Ubxn8, Protein Ubxn8 in Rattus norvegicus [D3ZUE3]

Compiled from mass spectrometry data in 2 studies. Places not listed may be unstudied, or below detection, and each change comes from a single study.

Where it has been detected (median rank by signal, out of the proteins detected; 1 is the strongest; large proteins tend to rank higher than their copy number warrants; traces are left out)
  heart [rank 3600 of 6700 (1 study)]

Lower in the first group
  membrane-enriched fraction of rat L6 myoblast cell line differentiated into myotubes | 3 days of differentiation vs undifferentiated myoblasts | 1.7-fold (n=3)
  membrane-enriched fraction of rat L6 myoblast cell line differentiated into myotubes | 7-day myotubes vs undifferentiated myoblasts | 3-fold (n=3)